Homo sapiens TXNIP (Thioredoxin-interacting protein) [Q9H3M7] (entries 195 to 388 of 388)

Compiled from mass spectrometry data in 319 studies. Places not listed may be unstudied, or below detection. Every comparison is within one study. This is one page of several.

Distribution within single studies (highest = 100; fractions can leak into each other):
- SNU-387 cells 100, SNU-182 cells 39, HepG2 cells 39, Hep3B cells 8, down to Huh7 cells 2
- NCI-H1975 cells 100, MCF7 cells 42, K562 cells 30, SK-MEL-147 cells 20, down to A431 cells 19
- AsPC-1 cells 100, SW1990 cells 62, HPAC cells 31, MIA PaCa-2 cells 14, down to PANC-1 cells 2
- SNU-387 cells 100, SNU-182 cells 39, HepG2 cells 39, Hep3B cells 9, down to Huh7 cells 2
- astrocytes membranes 100, GIN31 cells membranes 16, GIN8 cells membranes 16
- MOLM-16 cells 100, K562 cells 63, NOMO-1 cells 46
- fractions of MDA-MB-231 cells: motile vesicles 100, small extracellular vesicles 63, blebbisomes 41, large extracellular vesicles 23

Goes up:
- human 1BR3-hTERT immortalized fibroblasts; 6 Gy irradiation (48 h) vs untreated, in PBRM1 knockout cells: 3× (n=2)
- human 22Rv1 prostate cancer cells; long-term zinc treatment vs untreated: 3.4× (n=3)
- BRAF-inhibitor-resistant human A375R melanoma cells selected with PLX4032; CR-1-31-B (10 nM, 36 h) vs DMSO: 1.6× (n=4)
- human A431 epidermoid carcinoma cells; gefitinib (48 h) vs untreated, both with control siRNA: 1.4× (n=3)
- human A431 epidermoid carcinoma cells; gefitinib (48 h) vs untreated, both with BCL6 siRNA: 1.6× (n=3)
- human A673 Ewing sarcoma cells; 3D culture vs 2D adherent culture, control shGFP cells: 1.4× (n=3)
- human acute myeloid leukaemia cells; TGS1 knockdown vs control shRNA: 1.9× (n=3)
- extracellular vesicles isolated from human amniotic fluid; term vs second trimester gestation: 5.3× (n=6)
- cultured human brain endothelial cells; interferon gamma vs untreated: 2.5× (n=3)
- human Caco-2 cells; TNFa-mix vs untreated: 2.3× (n=6)
- human Calu-3 lung adenocarcinoma cells; ancestral SARS-CoV-2 (7 days) vs UV-inactivated ancestral virus: 2.1× (n=3)
- human Calu-3 lung adenocarcinoma cells; ancestral SARS-CoV-2 (7 days) vs not infected: 2× (n=3)
- human Calu-3 lung adenocarcinoma cells; alpha variant SARS-CoV-2 (7 days) vs not infected: 1.9× (n=3)
- primary human CD4 T cells; 100 U interferon-beta vs vehicle at time point 7: 1.6× (n=4)
- primary human CD4 T cells; 1000 U interferon-beta vs vehicle at time point 7: 1.7× (n=4)
- colorectal cancer patient-derived organoid cells expanded in culture; interferon gamma (600 ng/ml, 48 h) vs DMSO vehicle control: 1.6× (n=3)
- human cultured cell line; 17-AAG vs DMSO, in CHIP knockout cells: 2.2× (n=3)
- cultured human cells (FamC set); Torin vs DMSO: 2.6× (n=4)
- cultured human cells (FamC set); Torin plus CK2 inhibitor vs Torin alone: 1.8× (n=4)
- human HAP1 cells; NUP58 hypomorphic mutant clones vs empty vector control, both early passage: 1.4× (n=3)
- human HEK293T cells; chronic heat stress 39 °C for 1 day vs 37 °C, Hsp90α knockout: 1.6× (n=3)
- human HEK293T cells; chronic heat stress 39 °C for 1 day vs 37 °C, Hsp90β knockout: 2.1× (n=3)
- CD34-positive hematopoietic stem cells from mobilized peripheral blood of healthy donors, expanded in vitro; 14 days on 2D polystyrene vs day 0: 2× (n=4)
- CD34-positive hematopoietic stem cells from mobilized peripheral blood of healthy donors, expanded in vitro; 14 days on 3D PDMS scaffolds vs day 0: 2.7× (n=4)
- human HepG2 cells; JMJD5 knockout vs wild type: 1.9× (n=3)
- human HFFF-TERT fibroblasts; MG132 (from 2 h after infection) vs no MG132, in vaccinia virus infection at 12 h: 2× (n=3)
- human HL-60 clone 15 cells; sodium butyrate (0.5 mM, 5 days) vs undifferentiated: 2× (n=4)
- human HL-60 clone 15 cells; sodium butyrate plus IL-5 (5 days) vs undifferentiated: 2× (n=4)
- human HMC3 microglial cells; narciclasine (24 h) vs DMSO: 1.7× (n=3)
- human HMC3 microglial cells; Torin2 (24 h) vs DMSO: 2.3× (n=3)
- human HMC3 microglia cells; PLD3 knockout vs wild type: 1.9× (n=3)
- human HT-1080 fibrosarcoma cells; elesclomol with CuCl2 vs vehicle (DMSO): 1.3× (n=3)
- human HT-1080 fibrosarcoma cells; RSL3 vs vehicle (DMSO): 3× (n=3)
- human imBMEP-A immortalized bone marrow erythroid progenitor cells; day 7 vs day 0 of differentiation: 28× (n=8)
- NP-40-insoluble fraction of human IMR90 lung fibroblasts; replicative senescent vs proliferative: 4.7× (n=4)
- total lysate of human IMR90 lung fibroblasts; replicative senescent vs proliferative: quantified only in Senescent (n=4)
- proliferative early-passage human IMR90 lung fibroblasts; Inflachromene (5 days) vs untreated: quantified only in Inflachromene (n=3)
- proliferative early-passage human IMR90 lung fibroblasts; DMAG-17 (3 days) vs untreated: 9.3× (n=3)
- proliferative early-passage human IMR90 lung fibroblasts; serum starvation (0.01% FBS, 1 day) vs complete medium: quantified only in Starvation (n=3)
- human IMR90 lung fibroblasts; replicative senescence vs proliferative cells: quantified only in Senescent (n=4)
- human IMR90 lung fibroblasts; replicative senescence vs proliferative: 2.9× (n=4)
- human IMR90 lung fibroblasts; replicative senescence vs proliferative, both treated with 8 uM Bortezomib for 4 h: 2.1× (n=4)
- H9 human embryonic stem cells differentiating into induced neurons by NGN2 induction; day 4 vs day 0 of neuronal differentiation: 4.2× (n=2)
- H9 human embryonic stem cells differentiating into induced neurons by NGN2 induction; day 6 vs day 0 of neuronal differentiation: 4.7× (n=2)
- H9 human embryonic stem cells differentiating into induced neurons by NGN2 induction; day 8 vs day 0 of neuronal differentiation: 3.2× (n=2)
- H9 human embryonic stem cells differentiating into induced neurons by NGN2 induction; day 10 vs day 0 of neuronal differentiation: 3.1× (n=2)
- H9 human embryonic stem cells differentiating into induced neurons by NGN2 induction; day 12 vs day 0 of neuronal differentiation: 3.3× (n=2)
- preterm infant-derived intestinal epithelial organoid monolayers; live pathobiont cocktail (24 h) vs no treatment: 1.7× (n=3)
- human iPSC-derived cardiomyocytes; day 60 vs day 5 of maturation, cTnC D65A mutant: 6.7× (n=3)
- human induced pluripotent stem cells differentiated into keratinocytes in culture; day 17 of differentiation vs day 0: 3.8× (n=5)
- human iPSC-derived macrophages (KOLF2 line) differentiated in culture; LPS (24 h) vs unstimulated: 3.5× (n=3)
- human iPSC-derived (KOLF2.1J) neurons differentiated for 21 days; H1N1 (MOI 5, 48 h) vs mock infection: 2.5× (n=3)
- human Ff-I01 iPSCs differentiated into hepatocyte-like cells in 2D culture; day 9 of differentiation vs day 0 iPSCs: 1.9× (n=3)
- immortalized human KM155C25 skeletal muscle satellite cells; differentiation day 2 (48 h) vs proliferating myoblasts (day -1): 1.4× (n=3)
- human LX2 hepatic stellate cells; 25% cell-free amniotic fluid vs none, both with TGFb: 1.7× (n=3)
- human MD55A3 melanoma cells; IFNγ (250 U/ml, 48 h) vs untreated: 5.7× (n=2)
- human MDA-MB-231 breast cancer cells; CD44 siRNA knockdown vs control: 1.4× (n=3)
- human MDA-MB-231 breast cancer cells; palbociclib (7 days) vs DMSO, in serum-containing medium: 1.7× (n=2)
- memory T cells from human blood, rested in culture for 24 h; PS-341 (bortezomib, 24 h) vs untreated: 22× (n=2)
- human MIA PaCa-2 pancreatic cancer cells; JPH203 vs untreated: 1.7× (n=3)
- human MM1.S multiple myeloma cells; dexamethasone vs solvent control: 2.3× (n=4)
- human MM1.S multiple myeloma cells; dexamethasone plus spironolactone 10 µM vs solvent control: 2.2× (n=4)
- human MOLM-14 acute myeloid leukemia cells; 100 nM crenolanib vs DMSO control: 1.6× (n=3)
- human monocyte-derived macrophages; metformin vs no metformin, both with IFN-gamma: 1.8× (n=8)
- naive T cells from human blood, rested in culture for 24 h; PS-341 (bortezomib, 24 h) vs untreated: 18× (n=3)
- human NCI-H1944 lung adenocarcinoma cells; IFN-γ (48 h) vs no IFN-γ, both with negative control siRNA: 3.1× (n=3)
- human NCI-H1944 lung adenocarcinoma cells; IFN-γ (24 h) vs no IFN-γ, both with PTP4A1 siRNA: 1.4× (n=3)
- human NCI-H1944 lung adenocarcinoma cells; IFN-γ (48 h) vs no IFN-γ, both with PTP4A1 siRNA: 3.9× (n=3)
- hSYN1::dTomato-positive cells FACS-sorted from telencephalic organoids grown from human H9 dual reporter stem cells; day 120 vs day 40 in hSYN1::dTomato+ neurons: 1.7× (n=3)
- human PANC-1 pancreatic cancer cells; RMC-7977 (168 h) vs DMSO: 4.9× (n=3)
- human PaTu-8902 pancreatic cancer cells; 500 nM brequinar (7 days) vs DMSO: 2.8× (n=3)
- human PaTu-8902 pancreatic cancer cells; 5 uM brequinar (7 days) vs DMSO: 6.3× (n=3)
- human RPE1 cells arrested in G1 with palbociclib; palbociclib 6 days vs 2 days: 1.9× (n=3)
- human SEM B-cell acute lymphoblastic leukemia cells carrying an auxin-inducible degron on CTCF; CTCF degradation by IAA (24 h) vs untreated: 1.6× (n=3)
- human SEM B-cell acute lymphoblastic leukemia cells carrying an auxin-inducible degron on CTCF; CTCF degradation by IAA (48 h) vs untreated: 1.7× (n=3)
- human SK-HEP-1 hepatocellular carcinoma cells; 3D culture vs 2D culture: 1.8× (n=4)
- human SK-N-BE2 neuroblastoma cells expressing Cas9; MPP8 knockout vs non-targeting control: quantified only in MPP8 knockout (n=3)
- human SW1222 colorectal cancer cells; hypoxia vs normoxia, both at pH 7.4: 2.1× (n=3)
- human SW1222 colorectal cancer cells; hypoxia vs normoxia, both at pH 6.4: 3.5× (n=3)
- human SW1222 colorectal cancer cells; acidic pH 6.4 vs pH 7.4, both in hypoxia: 2.3× (n=3)
- human SW620 colorectal adenocarcinoma cells vs human SW480 colorectal adenocarcinoma cells; SW620 vs SW480 cells: 3.4× (n=3)
- human SW620 colorectal adenocarcinoma cells; Pladienolide B (1.5 nM, 48 h) vs untreated: 1.3× (n=3)
- PMA-differentiated human THP-1 macrophages; M1-like polarization (IFN-gamma + LPS) vs M0 macrophages: 1.5× (n=3)
- small extracellular vesicles from human triple-negative breast cancer cells; chloroquine vs untreated, both in MAP1LC3B knockout: 1.3× (n=2)
- human naive pluripotent stem cells differentiated in 2D culture toward trophectoderm; 2% DMSO vs N2B27 medium without DMSO: 9.6×
- human U1 promonocytic cells latently infected with HIV-1; DON vs untreated: 1.4× (n=3)
- human U937 promonocytic cells; DON vs untreated: 1.4× (n=3)
- human VL-17A cells (HepG2 derivative overexpressing alcohol dehydrogenase and CYP2E1); 100 mM ethanol for 48 h vs untreated: 1.8× (n=5)
- human WI-38 fibroblast cells; aging vs control: 3.5×

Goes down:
- migrasomes purified from human 786-O renal carcinoma cells; ITM2B knockdown vs control: 1.8× (n=3)
- human A375 melanoma cells; riboflavin-deficient vs 1 µM riboflavin medium, 96 h: 1.7× (n=5)
- human A375 melanoma cells; riboflavin-deficient vs 1 µM riboflavin medium, 144 h: 4.3× (n=5)
- BRAF-inhibitor-resistant human A375R melanoma cells selected with PLX4032 vs human A375 melanoma cells; BRAF-inhibitor-resistant A375R vs parental A375, both DMSO-treated: 2.3× (n=4)
- differentiated polarized monolayers of human ARPE-19 cells; LPS (24 h) vs untreated: 2.4× (n=3)
- primary B cells isolated from human peripheral blood and cultured; EBV infection (2 days) vs uninfected: 2.2× (n=3)
- primary B cells isolated from human peripheral blood and cultured; EBV infection (4 days) vs uninfected: 2.1× (n=3)
- primary B cells isolated from human peripheral blood and cultured; EBV infection (7 days) vs uninfected: 2.5× (n=3)
- primary B cells isolated from human peripheral blood and cultured; EBV infection (14 days) vs uninfected: 2.5× (n=3)
- primary B cells isolated from human peripheral blood and cultured; EBV infection (28 days) vs uninfected: 4.2× (n=3)
- human bone marrow-derived mesenchymal stromal cells expanded in culture; adipogenic differentiation (14 days) vs undifferentiated: 4.3× (n=5)
- cultured human cells (FamC set); Torin plus ATR inhibitor vs Torin alone: 1.4× (n=4)
- cultured human dermal microvascular endothelial cells from foreskin; 100 µM vemurafenib vs DMSO control (1 h): 2.7× (n=3)
- human fibroblast cells; Sendai virus (4 h) vs uninfected: 1.3× (n=2)
- human fibroblast cells; Sendai virus (6 h) vs uninfected: 1.5× (n=2)
- human fibroblast cells; Sendai virus (8 h) vs uninfected: 1.7× (n=2)
- nuclear fraction of primary human foreskin fibroblasts; HSV-1 RF (3 h) vs mock: 2× (n=3)
- human HepG2 hepatoma cells; diclofenac vs DMSO vehicle: 4.4× (n=3)
- human HepG2 cells; simvastatin (25 µM, 48 h) vs vehicle control: quantified only in control (n=3, technical repeats)
- human embryonic stem cell-derived skeletal muscle myotubes (GENEA016 line) differentiated in culture; testosterone, follistatin and myokine cocktail combined vs untreated: 2.1× (n=3)
- human embryonic stem cell-derived skeletal muscle myotubes (GENEA016 line) differentiated in culture; follistatin vs untreated: 2.2× (n=3)
- human HFF-1 foreskin fibroblasts; HCMV infection (72 h) vs mock, in wild-type cells: 1.9× (n=4)
- human HFFF-TERT fibroblasts; vaccinia virus 4 h vs 18 h mock: 1.9× (n=3)
- human HFFF-TERT fibroblasts; vaccinia virus 6 h vs 18 h mock: 1.4× (n=3)
- human HFFF-TERT fibroblasts; vaccinia virus 8 h vs 18 h mock: 1.5× (n=3)
- human HFFF-TERT fibroblasts; vaccinia virus 12 h vs 18 h mock: 1.8× (n=3)
- human HFFF-TERT fibroblasts; vaccinia virus 18 h vs 18 h mock: 2.2× (n=3)
- human HFFF-TERT fibroblasts, cell-surface glycoprotein enrichment; vaccinia virus infection (18 h) vs mock: 2.3× (n=2)
- human HFFF-TERT telomerase-immortalised foreskin fibroblasts; MVA infection (8 h) vs mock-infected: 3× (n=2)
- human HFFF-TERT telomerase-immortalised foreskin fibroblasts; MVA infection (12 h) vs mock-infected: 4.1× (n=2)
- human HFFF-TERT telomerase-immortalised foreskin fibroblasts; MVA infection (18 h) vs mock-infected: 3.4× (n=2)
- human induced pluripotent stem cells 201B7 vs human dermal fibroblasts HDF1388 in culture; iPSC 201B7 vs parental dermal fibroblasts: 4.3× (n=3)
- human induced pluripotent stem cells differentiated into keratinocytes in culture; passage 0 vs day 17 of differentiation: 2.7× (n=5)
- human KOLF2.1J iPSCs differentiated into neurons in culture; day 3 of neuronal differentiation vs undifferentiated iPSCs: 6.2× (n=5)
- human Ff-I01 iPSCs differentiated into hepatocyte-like cells in 2D culture; day 4 of differentiation vs day 0 iPSCs: 2.5× (n=2)
- human Ff-I01 iPSCs differentiated into hepatocyte-like cells in 2D culture; day 21 of differentiation vs day 0 iPSCs: 1.6× (n=3)
- human jejunal enteroids derived from adult stem cells; basal-out suspension culture vs Matrigel culture, both in differentiation medium for 6 days: 3.3× (n=4)
- human jejunal enteroids derived from adult stem cells; apical-out suspension culture vs Matrigel culture, both in differentiation medium for 6 days: 5.7× (n=4)
- human K562 cells with SNORD91A gene inactivated; PMA vs untreated, in SNORD91A-inactivated cells: 2.4× (n=4)
- lysosomes isolated by Lyso-IP from human K562 CRISPRi cells (total lysosomal extract); ATP6V1E1 knockdown vs non-targeting control: 2× (n=3)
- human LNCaP cells; compound T (48 h) vs DMSO: quantified only in LNCaP DMSO (n=3)
- IL-2 expanded human MAIT cells isolated from blood and cultured; stimulation (anti-CD3/CD28, IL-12, IL-18, 18 h) vs IL-2 only: 2.1× (n=4)
- human MCF10A cells; TGF-β1 (10 days) vs untreated: 1.5× (n=2)
- human MCF7 breast cancer cells; STARD7 shRNA knockdown vs control shRNA: 1.7× (n=3)
- human MCF7 breast cancer cells; long-term estrogen-deprived (LTED) vs parental, both serum-starved and unstimulated: 2.5× (n=3)
- human MCF7 breast cancer cells; tamoxifen-resistant (TAMR) vs parental, both serum-starved and unstimulated: 7.5× (n=3)
- human MDA-MB-231 breast cancer cells; PLXNB2 siRNA knockdown vs control siRNA, both as clusters: 2.1× (n=3)
- human MDA-MB-231 breast cancer cells; CX-5461 (18 h) vs untreated: 2.2× (n=5)
- human MDA-MB-231 triple-negative breast cancer cells; TR-57 (150 nM, 48 h) vs DMSO vehicle: 3.2× (n=11)
- human MM.1S multiple myeloma cells; E14 (1 µM, 18 h) vs DMSO: 2× (n=4)
- extracellular vesicles secreted by human MOLM-14 acute myeloid leukemia cells; 100 nM crenolanib vs DMSO control: 2.1× (n=3)
- extracellular vesicles secreted by human MOLM-14 acute myeloid leukemia cells; 10 nM crenolanib plus 50 nM HPI-1 vs DMSO control: 1.9× (n=3)
- human monocyte-derived dendritic cells differentiated in culture from blood monocytes; LPS (1 h) vs untreated: 2.7× (n=5)
- human monocyte-derived dendritic cells differentiated in culture from blood monocytes; LPS (4 h) vs untreated: 5.1× (n=5)
- human monocyte-derived M0 macrophages differentiated in culture with M-CSF; extracellular ORF8 (48 h) vs mock: 1.7× (n=3)
- primary human myotubes differentiated in culture from skeletal muscle myoblasts in serum-free medium; IGF1 supplementation vs none, day 3 of differentiation: 3.5× (n=4)
- primary human myotubes differentiated in culture from skeletal muscle myoblasts in serum-free medium; day 10 vs day 1 of differentiation, without IGF1: 2.2× (n=4)
- human OCI-Ly18 diffuse large B cell lymphoma cells; EZH2 inhibitor vs DMSO: 2.1× (n=4)
- human OCI-Ly18 diffuse large B cell lymphoma cells; DOT1L inhibitor plus EZH2 inhibitor vs DMSO: 1.7× (n=4)
- human pancreatic ductal adenocarcinoma cells; JWJ-01-306 (3 days) vs DMSO: 1.6× (n=3)
- human pancreatic ductal adenocarcinoma cells; sotorasib plus JWJ-01-306 vs sotorasib alone (5 days): 1.6× (n=3)
- human PC3 cells; compound T (48 h) vs DMSO: 3.6× (n=3)
- patient-derived organoids from metastatic prostate cancer (line B110L); olaparib plus abiraterone vs olaparib alone (24 h): 1.6× (n=2)
- human ReNcell neural stem cells differentiated into neurons; day 3 vs day 0 of neuronal induction, 2D culture: 1.4× (n=2)
- human ReNcell neural stem cells differentiated into neurons; day 8 vs day 0 of neuronal induction, 2D culture: 1.4× (n=2)
- human ReNcell neural stem cells differentiated into neurons; day 18 vs day 0 of neuronal induction, 2D culture: 2.5× (n=2)
- in vitro differentiated human SGBS adipocytes; 10 µM TBBPA vs DMSO (8 days): 3.3× (n=4)
- in vitro differentiated human SGBS adipocytes; 10 µM TCBPA vs DMSO (8 days): 2.3× (n=4)
- human SH-SY5Y neuroblastoma cells; FT671 vs DMSO, undifferentiated: 5.5× (n=3)
- human SH-SY5Y neuroblastoma cells; differentiation for 10 days vs undifferentiated, wild type: 2.6× (n=3)
- human SNU-C5 colorectal cancer cells; EPEC-0 infection (2 h) vs uninfected: 2.2× (n=2)
- human SNU-C5 colorectal cancer cells; EPEC-1 infection (2 h) vs uninfected: 3.4× (n=2)
- human SNU-C5 colorectal cancer cells; EPEC-2 infection (2 h) vs uninfected: 1.8× (n=2)
- human SNU-C5 colorectal cancer cells; EPEC-1 TirAA infection (2 h) vs uninfected: 3.7× (n=2)
- human SUM159 breast cancer cells; MZ1-resistant vs parental: 2× (n=4)
- undifferentiated human THP-1 monocytic cells; 20 nm ammonium gold nanoparticles (15 µg/mL, 24 h) vs untreated: 5.5× (n=3)
- PMA-differentiated human THP-1 macrophages; MVA infection (4 h) vs mock-infected (4 h): 4× (n=2)
- PMA-differentiated human THP-1 macrophages; MVA infection (12 h) vs mock-infected (12 h): 2.2× (n=2)
- PMA-differentiated human THP-1 macrophages stimulated with LPS and IFNγ for 3 h; 2-bromopalmitate vs DMSO vehicle: 3.3× (n=3)
- human U251 glioblastoma cells under continuous temozolomide treatment; temozolomide for 21 days vs untreated: 4.2× (n=5)

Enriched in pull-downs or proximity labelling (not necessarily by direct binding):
- anti-FLAG pull-downs from human DU145 cells; SpCas9-Flag pull-down vs negative control pull-down: quantified only in SpCas9-Flag (n=3)
- streptavidin pull-downs of biotinylated proteins from human MRC-5/hTERT lung fibroblasts expressing TurboID fusions; TYK2-TurboID vs TurboID-GFP-NES, both with IFN-α2 for 120 min: 3.9× (n=3)

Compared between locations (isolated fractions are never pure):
- Homo sapiens; blood outgrowth endothelial cells vs umbilical vein endothelial cells, both untreated: 3× lower (n=3)
- conditioned medium of human DiFi colorectal cancer cells grown in a 3D hollow-fiber bioreactor; non-vesicular fraction vs small EVs: quantified only in Small EVs (n=4)
- Homo sapiens foreskin fibroblasts; nuclear vs cytoplasmic fraction, mock-infected: 3.9× higher (n=3)
- Homo sapiens; HepG2 cells vs PH5CH hepatocytes: 15× higher (n=3)
- Homo sapiens; HUVECs vs iPSCs: 2.9× lower (n=3)
- Homo sapiens; low-density vs normal-density neutrophils, both from G-CSF-treated donors: 8× lower (n=6)
- extracellular vesicles from human MDA-MB-231 breast cancer cells; MoVes vs small EVs: 1.6× higher (n=3)
- human neural stem cells; nucleus vs whole cell input: 1.6× lower (n=4)
- human neural stem cells; nucleus vs cytosol: 1.5× lower (n=4)
- human SW480 colorectal cancer cells; large extracellular vesicles vs cell lysate: quantified only in SW480 lEV (n=3)
- Homo sapiens trophectoderm stem cells; extracellular vesicles vs whole cell lysate: 80× higher (n=6)

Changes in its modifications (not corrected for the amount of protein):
- K26 GlyGly(K) remnant of ubiquitin and ISG15 conjugation (Q9H3M7): lipid droplets isolated from oleic acid-treated, Mycobacterium tuberculosis-infected human THP-1 macrophages; ISG15 knockdown vs control: 1.8× higher (n=3)
- S361 phosphorylation (Q9H3M7): human pancreatic ductal adenocarcinoma cells; copanlisib (24 h) vs vehicle control (24 h): 2.5× higher (n=3)
- S361 phosphorylation (Q9H3M7): human pancreatic ductal adenocarcinoma cells; copanlisib plus subasumstat (24 h) vs vehicle control (24 h): 2.3× higher (n=3)
- T349 phosphorylation (Q9H3M7): human pancreatic ductal adenocarcinoma cells; copanlisib (24 h) vs vehicle control (24 h): 3× higher (n=3)
- T349 phosphorylation (Q9H3M7): human pancreatic ductal adenocarcinoma cells; copanlisib plus subasumstat (24 h) vs vehicle control (24 h): 2.6× higher (n=3)